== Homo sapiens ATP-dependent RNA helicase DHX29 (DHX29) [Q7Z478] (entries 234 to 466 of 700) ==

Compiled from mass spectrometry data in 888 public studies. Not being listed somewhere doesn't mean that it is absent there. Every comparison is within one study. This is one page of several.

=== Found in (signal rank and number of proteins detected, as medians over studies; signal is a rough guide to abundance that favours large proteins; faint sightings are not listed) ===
  glioma stem cells: #2500 of 8500 (2 studies, 1700 to 3400)
  prostate tumor orthograft (Homo sapiens with Mus musculus): #1500 of 3000 (1 study)
  HFF-1 cells (Homo sapiens with Human betaherpesvirus 5): #2000 of 5100 (1 study)
  Huh7 cells (Homo sapiens with Severe acute respiratory syndrome coronavirus 2): #2100 of 5900 (2 studies, 1800 to 2400)
  KG-1a cells: #2200 of 6000 (1 study)
  HPAF-II cells: #2000 of 4900 (1 study)
  CD8+ CAR-T cells: #2200 of 6400 (1 study)
  JeKo-1 cells: #2100 of 5500 (1 study)
  pericytes (Homo sapiens with Severe acute respiratory syndrome coronavirus 2): #2300 of 6500 (1 study)
  iPSC-derived cardiac cells: #2300 of 6800 (1 study)
  HEK293T cells: #2100 of 5700 (35 studies, middle half 1600 to 2500)
  A549-ACE2 cells: #2100 of 5700 (3 studies, 300 to 2900)
  UPMM2 cells: #1500 of 3000 (1 study)
  skin fibroblasts: #1800 of 4300 (8 studies, middle half 1400 to 2600)
  LM3 cells: #2100 of 5300 (1 study)
  keratinocytes: #1800 of 4300 (3 studies, 1500 to 2800)
  SU.86.86 cells: #2500 of 7900 (1 study)
  WPMY-1 cells: #1600 of 3100 (1 study)
  NCI-H23 cells: #2100 of 5400 (2 studies, 1500 to 2700)
  HT-29 cells: #2600 of 8300 (4 studies, 620 to 4200)
  RPE1 cells: #1800 of 3800 (4 studies, 1300 to 2800)
  liver spheroids: #2200 of 5900 (1 study)
  HEK293T cells (Homo sapiens with Severe acute respiratory syndrome coronavirus 2): #2100 of 5200 (1 study)
  breast tumor: #2200 of 5800 (2 studies, 1300 to 3100)
  astrocytes: #2000 of 4800 (2 studies, 1600 to 2400)
  A549-ACE2 cells (Homo sapiens with Severe acute respiratory syndrome coronavirus 2): #2200 of 5700 (3 studies, 310 to 3000)
  pleura: #2100 of 5500 (1 study)
  SIG-M5 cells: #2200 of 5800 (1 study)
  myoblasts (Homo sapiens with Zika virus): #1700 of 3300 (1 study)
  iPSC-derived midbrain progenitor cells: #2400 of 6700 (1 study)
  U2OS cells: #2100 of 5200 (18 studies, middle half 1300 to 2500)
  bronchial epithelial cells (Homo sapiens with Severe acute respiratory syndrome coronavirus 2): #2100 of 5400 (1 study)
  Kasumi-1 cells: #2000 of 4500 (3 studies, 1800 to 2900)
  SKOV3-IP1 cells: #2300 of 6300 (1 study)
  MCF7-TR cells: #1600 of 3100 (1 study)
  T2 cells: #2000 of 4700 (1 study)
  HBLAK cells: #1400 of 2400 (1 study)
  synovial fibroblasts: #2300 of 6000 (1 study)
  neural progenitor cells: #2500 of 7500 (2 studies, 2300 to 2800)
  pancreatic tumor: #2700 of 8200 (2 studies, 2500 to 2800)
  U937 cells: #2200 of 5400 (6 studies, 540 to 2400)
  Huh1 cells: #2300 of 5900 (2 studies, 1200 to 3400)
  SCC61 cells: #1700 of 3300 (1 study)
  differentiated neurons: #1700 of 3200 (1 study)
  OV231 cells: #2500 of 7200 (1 study)
  SKM-1 cells: #2300 of 6000 (1 study)
  EGI-1 cells: #2300 of 5800 (1 study)
  SK-N-BE(2) cells: #2400 of 6600 (2 studies, 2000 to 2800)
  bronchial epithelial cells: #2000 of 4600 (2 studies, 2000 to 2100)
  HEK293 cells: #2400 of 6200 (40 studies, middle half 1800 to 3100)
  EOL-1 cells: #2300 of 5900 (1 study)
  Huh7 cells: #2600 of 7500 (8 studies, middle half 2000 to 3600)
  iPSC-derived cardiomyocyte differentiation culture: #2000 of 4400 (1 study)
  HUVEC: #2400 of 6500 (5 studies, 1300 to 4500)
  SEM cells: #2700 of 8100 (1 study)
  Ramos cells: #2200 of 5500 (4 studies, 2000 to 2500)
  COR-L24 cells: #2800 of 8500 (1 study)
  OCI-AML5 cells: #2300 of 5900 (1 study)
  SGBS preadipocytes: #1500 of 2600 (1 study)
  pancreas: #2400 of 6200 (3 studies, 700 to 4300)
  Jurkat cells: #2500 of 6700 (12 studies, middle half 2100 to 2800)
  Purkinje cells: #1800 of 3400 (1 study)
  myoblasts: #1800 of 3400 (1 study)
  LS174T cells: #2100 of 4700 (2 studies, 2100 to 2200)
  NT2-D1 cells: #2100 of 4800 (1 study)
  gastric cancer cell lines: #2700 of 7500 (1 study)
  trophoblast stem cells: #2200 of 5200 (2 studies, 1800 to 2700)
  92-1 cells: #1700 of 2900 (1 study)
  urinary bladder: #2100 of 4600 (1 study)
  iPSC-derived cardioids: #2100 of 4600 (1 study)
  triple-negative breast cancer cells: #1500 of 2300 (1 study)
  H1688 cells: #1500 of 2200 (1 study)
  BT-474 cells: #2400 of 5800 (4 studies, 620 to 2800)
  dermal fibroblasts: #2400 of 5800 (7 studies, 270 to 2800)
  brain organoids (Homo sapiens with Oropouche virus): #2300 of 5200 (1 study)
  hepatic progenitor cells: #1800 of 3400 (1 study)
  HCT-15 cells: #2300 of 5400 (1 study)
  SK-OV-3 cells: #2200 of 4800 (3 studies, 1800 to 2300)
  H4 neuroglioma cells: #1900 of 3500 (1 study)
  bone marrow plasma cells: #2200 of 4900 (2 studies, 2000 to 2400)
  MOLT-4 cells: #2400 of 5600 (2 studies, 2000 to 2700)
  DLD-1 cells: #2000 of 3800 (9 studies, middle half 1800 to 2300)
  HEL92.1.7 cells: #2400 of 5800 (1 study)
  iPSC-derived myoblasts: #2400 of 5700 (1 study)
  low-grade serous ovarian cancer cells: #1900 of 3400 (1 study)
  induced hepatocytes: #2500 of 5900 (1 study)
  OVCAR-3 cells: #3000 of 8700 (2 studies, 2700 to 3300)
  U251 cells: #2600 of 6600 (2 studies, 2200 to 3000)
  lung: #3000 of 8800 (3 studies, 1700 to 3200)
  ERα-CALUX cells: #2200 of 4700 (1 study)
  ABC-1 cells: #1900 of 3300 (1 study)
  Tig120 fibroblasts: #1900 of 3500 (1 study)
  SD-1 cells: #2400 of 5700 (1 study)
  BE(2)-C cells: #2800 of 7400 (1 study)
  CD34+ hematopoietic stem/progenitor cells: #2700 of 7000 (1 study)
  MOLM-13 cells: #2800 of 7600 (2 studies, 2800 to 2900)
  H226 cells: #1800 of 3100 (1 study)
  PLB-985 cells: #2500 of 5900 (1 study)
  MCF10A cells: #2800 of 7200 (5 studies, 990 to 3900)
  cerebral organoids: #2700 of 6800 (5 studies, 2500 to 4100)
  MM.1S cells: #2600 of 6400 (6 studies, 700 to 4500)
  brain microvascular endothelial cells: #2300 of 4900 (5 studies, 1900 to 3100)
  colorectal cancer organoids: #2600 of 6300 (2 studies, 2500 to 2800)
  VCaP cells: #2600 of 6300 (2 studies, 1900 to 3400)
  THP-1 cells: #2500 of 5900 (13 studies, middle half 2000 to 2800)
  PNT1A cells: #2400 of 5300 (1 study)
  kidney organoids: #2200 of 4200 (1 study)
  hESC-derived organoids: #2800 of 7200 (1 study)
  ML-2 cells: #2500 of 5800 (1 study)
  Capan-2 cells: #2300 of 4900 (1 study)
  LX-2 cells: #2900 of 7300 (2 studies, 2600 to 3100)
  UT-7 cells: #2600 of 5900 (1 study)
  Huh7 cells (Homo sapiens with MERS coronavirus): #2800 of 6900 (1 study)
  MUTZ-3 cells: #2200 of 4200 (1 study)
  RS4;11 cells: #2600 of 5800 (1 study)
  dental pulp stem cells: #2200 of 4400 (1 study)
  HepG2 cells: #2900 of 7200 (15 studies, middle half 2400 to 3900)
  mammary xenograft tumor (Homo sapiens with Mus musculus): #3100 of 8100 (1 study)
  BJ fibroblasts: #1700 of 2500 (1 study)
  Calu-3 cells: #3000 of 7400 (2 studies, 1900 to 4100)
  KGN cells: #2200 of 4100 (3 studies, 1700 to 2700)
  MV4-11 cells: #2800 of 6700 (5 studies, 2300 to 3400)
  iPSC-derived endothelial cells: #2800 of 6700 (1 study)
  PL-21 cells: #2600 of 5700 (1 study)
  intestinal epithelial cell monolayers: #2600 of 5500 (1 study)
  T cells: #2200 of 4000 (3 studies, 1800 to 2400)
  OCI-AML3 cells: #2300 of 4300 (3 studies, 1700 to 2700)
  cholangiocytes: #3000 of 7500 (1 study)
  ovarian tumor: #3000 of 7300 (3 studies, 2600 to 3800)
  JSQ-3 cells: #2000 of 3300 (1 study)
  CaOV3 cells: #2500 of 5000 (1 study)
  olfactory neuroepithelial cells: #1900 of 2900 (1 study)
  NCH82 cells: #1800 of 2600 (1 study)
  NIH:OVCAR-3 cells: #2500 of 4900 (1 study)
  SH-SY5Y cells: #3100 of 7500 (11 studies, middle half 2500 to 3300)
  stem cell-derived cardiomyocyte aggregates: #2200 of 4000 (1 study)
  adipocytes: #2000 of 3000 (1 study)
  neuroblastoma cells: #2200 of 3800 (1 study)
  iPSC-derived cardiomyocytes: #2900 of 6400 (4 studies, 820 to 3600)
  Merkel cell carcinoma xenograft tumor (Homo sapiens with Mus musculus): #3700 of 11000 (1 study)
  LUHMES cells: #2500 of 4700 (2 studies, 2400 to 2600)
  HL-60 cells: #2700 of 5700 (3 studies, 2700 to 3300)
  peripheral blood leukemia cells: #2700 of 5600 (3 studies, 2500 to 3300)
  cultured adipocytes: #2800 of 6000 (1 study)
  peripheral blood leukocytes: #2300 of 4100 (1 study)
  LP-1 cells: #3300 of 8100 (1 study)
  epidermis of skin equivalent: #2200 of 3700 (1 study)
  skin: #2500 of 4700 (3 studies, 2200 to 3100)
  DAOY cells: #2900 of 5900 (2 studies, 2800 to 2900)
  H1299 cells: #3200 of 7500 (2 studies)
  Panc-1 cells: #3000 of 6600 (5 studies, 1000 to 3300)
  ME-1 cells: #2800 of 5800 (1 study)
  MNT-1 cells: #2800 of 5800 (2 studies, 2500 to 3200)
  imBMEP-A cells: #2200 of 3500 (1 study)
  PC-3 cells: #3000 of 6400 (9 studies, middle half 2400 to 3100)
  mature monocyte-derived dendritic cells (Homo sapiens with human herpesvirus 2): #2300 of 3800 (1 study)
  proximal tubular epithelial cells: #3000 of 6400 (1 study)
  blastocyst: #2900 of 5800 (1 study)
  cardiac fibroblasts: #2400 of 3900 (1 study)
  NB4 cells: #2900 of 6000 (1 study)
  HMy2.C1R cells: #3300 of 7700 (1 study)
  coronary artery smooth muscle cells: #2300 of 3800 (1 study)
  OCI-AML2 cells: #2900 of 6100 (1 study)
  A1847 cells: #2500 of 4400 (1 study)
  trophectoderm stem cells: #2100 of 3000 (1 study)
  lung microvascular endothelial cells: #2600 of 4600 (1 study)
  umbilical vein endothelial cells: #2900 of 5900 (3 studies, 1800 to 3200)
  iPSC-derived neurons: #3100 of 6800 (6 studies, 2000 to 3400)
  WaGa cells (Homo sapiens with Merkel cell polyomavirus): #2500 of 4200 (1 study)
  kidney tubules: #2700 of 5000 (1 study)
  RCC4 cells: #3000 of 6300 (1 study)
  aortic endothelial cells: #3000 of 6100 (2 studies, 1800 to 4200)
  NCI-H1650 cells: #2200 of 3300 (1 study)
  peripheral blood mononuclear cells: #3000 of 6100 (4 studies, 1500 to 3900)
  A549-ACE2 cells (Homo sapiens with Severe acute respiratory syndrome-related coronavirus): #2900 of 5700 (1 study)
  colon organoids: #2800 of 5400 (2 studies, 950 to 4700)
  craniopharyngioma: #2800 of 5300 (1 study)
  granulosa cells: #2800 of 5200 (2 studies, 2400 to 3100)
  H441 cells: #3400 of 7700 (2 studies, 3300 to 3600)
  blood neutrophils: #2700 of 4800 (2 studies, 2600 to 2800)
  22Rv1 cells: #2900 of 5600 (6 studies, 990 to 3800)
  QH cells: #2300 of 3500 (1 study)
  IMR-32 cells: #2200 of 3200 (1 study)
  NCI-H838 cells: #2200 of 3100 (1 study)
  MelJuSo cells: #3200 of 6700 (1 study)
  MDA-MB-415 cells: #2500 of 4000 (1 study)
  MM6 cells: #3000 of 5900 (1 study)
  RPTEC/TERT1 cells: #2500 of 4000 (1 study)
  limbal epithelial stem cells: #2600 of 4100 (1 study)
  KM12SM cells: #3300 of 6700 (1 study)
  AML cells: #3000 of 5700 (3 studies, 2300 to 3700)
  THP-1 macrophages: #3000 of 5500 (6 studies, 920 to 3500)
  skin organoid epidermis: #3400 of 7100 (1 study)
  SET-2 cells: #3100 of 5900 (1 study)
  A431 cells: #3600 of 8000 (2 studies, 2700 to 4400)
  HEK293A cells: #2700 of 4400 (1 study)
  iPSC-derived astrocytes: #3300 of 6800 (4 studies, 2800 to 3900)
  neural stem cells: #3700 of 8400 (2 studies)
  left ventricle: #3100 of 5800 (2 studies, 1100 to 5000)
  143B cells: #2700 of 4500 (1 study)
  CuFi-5 cells: #2400 of 3700 (1 study)
  AGS cells: #2900 of 5300 (3 studies, 2900 to 3500)
  cortical organoids: #2800 of 4900 (3 studies, 2600 to 3300)
  Mono-Mac-6 cells: #3100 of 6000 (1 study)
  aortic smooth muscle cells: #2900 of 5300 (1 study)
  NCI-H292 cells: #3100 of 6000 (1 study)
  AC16 cells: #3300 of 6500 (2 studies, 3100 to 3400)
  SK-MEL-239 cells: #2800 of 4700 (1 study)
  medulloblastoma: #3600 of 7700 (2 studies, 3300 to 3800)
  SeAx cells: #2400 of 3500 (1 study)
  SK-N-SH cells (Homo sapiens with Severe acute respiratory syndrome coronavirus 2): #2800 of 4600 (1 study)
  H460 cells: #3300 of 6500 (1 study)
  hematopoietic stem cells: #2400 of 3500 (1 study)
  coronary artery endothelial cells: #2900 of 4800 (1 study)
  dentate gyrus: #2900 of 4900 (1 study)
  melanoma: #3600 of 7400 (2 studies, 3100 to 4000)
  liver: #3000 of 5100 (9 studies, middle half 2400 to 3100)
  lung adenocarcinoma cells: #3500 of 7100 (2 studies, 1400 to 5600)
  hepatocytes: #3000 of 5200 (2 studies, 2700 to 3200)
  KM12C cells: #3400 of 6800 (1 study)
  PeTa cells: #2500 of 3700 (1 study)
  SK-N-BE(2)-C cells: #2900 of 4700 (1 study)
  451Lu cells: #2600 of 4000 (1 study)
  MKL-1 cells (Homo sapiens with Merkel cell polyomavirus): #2600 of 3900 (1 study)
  BeWo b30 cells: #2600 of 4000 (1 study)
  colon: #2800 of 4400 (3 studies, 2200 to 3300)
  MEG-01 cells: #3600 of 7300 (2 studies, 3500 to 3700)
  prostate cancer cells: #3900 of 8400 (2 studies, 3800 to 3900)
  medulloblastoma tumor: #3900 of 8300 (1 study)
  endometrium: #2700 of 4000 (1 study)
  QBI-293 cells: #3600 of 7000 (1 study)
  iPSC-derived dopaminergic neurons: #4000 of 8800 (1 study)
  iPSC-derived microglia: #3600 of 6700 (2 studies, 3300 to 3800)